Siberian sturgeon spermatozoa after DMSO cryopreservation compared with fresh sperm

Semen from adult Siberian sturgeon (Acipenser baerii) was used fresh or frozen with dimethyl sulfoxide (DMSO) and thawed before the spermatozoa were washed and analysed by label-free proteomics. DMSO-frozen sturgeon sperm recovers motility after thawing but fertilizes eggs poorly, which motivates looking for protein changes in the cells.

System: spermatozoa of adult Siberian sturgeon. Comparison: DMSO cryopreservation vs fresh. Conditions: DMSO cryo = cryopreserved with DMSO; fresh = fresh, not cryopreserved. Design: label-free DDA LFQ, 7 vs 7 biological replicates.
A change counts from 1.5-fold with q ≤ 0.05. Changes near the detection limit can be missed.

Of 886 proteins compared, 4 were higher and 6 lower in “DMSO cryo” than in “fresh”.

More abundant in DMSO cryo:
XP_034758503.1 phosphoglycerate kinase 1-like; 1.7×, 6/7 agree
XP_034762094.1 CAAX prenyl protease 1 homolog; 1.7×, 7/7 agree
XP_034782219.1 phosphate carrier protein, mitochondrial-like; 1.6×, 6/7 agree
XP_033856492.2 enoyl-CoA delta isomerase 2, mitochondrial; 1.6×, 7/7 agree

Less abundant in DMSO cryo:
XP_033870063.2 UPF0602 protein C4orf47 homolog; 2.2×, 6/6 agree
XP_033871786.1 histone H2A.Z; 2.1×, 7/7 agree
XP_033883449.2 lymphocyte expansion molecule-like; 1.5×, 7/7 agree
XP_033911343.2 uncharacterized protein LOC117433317; 1.5×, 6/7 agree
XP_033897998.1 histone H2B 3-like; 1.5×, 7/7 agree
XP_033898608.2 diacylglycerol O-acyltransferase 1-like; 1.5×, 7/7 agree

Few proteins pass the strict test, and most of these changes are small. Histones H2A.Z and H2B and the UPF0602 protein (C4orf47 homologue) are lower after freezing, while a phosphoglycerate kinase 1-like protein and the mitochondrial phosphate carrier are higher. The same proteins also shift after methanol freezing, so they likely reflect freezing in general rather than DMSO specifically.